## Sphingosine 20:1;O2

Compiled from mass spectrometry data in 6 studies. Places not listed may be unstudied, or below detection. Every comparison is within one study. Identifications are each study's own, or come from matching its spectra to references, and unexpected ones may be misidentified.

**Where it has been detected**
* head (Drosophila melanogaster) — 1 study
* feces (Homo sapiens) — 1 study
* blood plasma (Homo sapiens) — 1 study
* small intestine contents (Mus musculus) — 1 study
* feces (Mus musculus) — 1 study
* cerebral cortex (Mus musculus) — 1 study
* cultured cells (Veillonella parvula) — 1 study
* feces (microbial community with Homo sapiens) — 1 study

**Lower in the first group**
* age 2 months vs birth, in feces of infants and young children: 6.9× (n=40)
* age 6 months vs birth, in feces of infants and young children: 7.8× (n=40)
* age 24 months vs birth, in feces of infants and young children: 2.8× (n=40)
* grain-based chow vs low-fiber purified diet, both with anti-PD-1, in feces of female C57BL/6J mice bearing subcutaneous tumors: 46× (n=6)
* high-cellulose purified diet vs low-fiber purified diet, both with anti-PD-1, in feces of female C57BL/6J mice bearing subcutaneous tumors: 3× (n=6)
* high-cellulose purified diet with 8% inulin vs low-fiber purified diet, both with anti-PD-1, in feces of female C57BL/6J mice bearing subcutaneous tumors: 4.2× (n=6)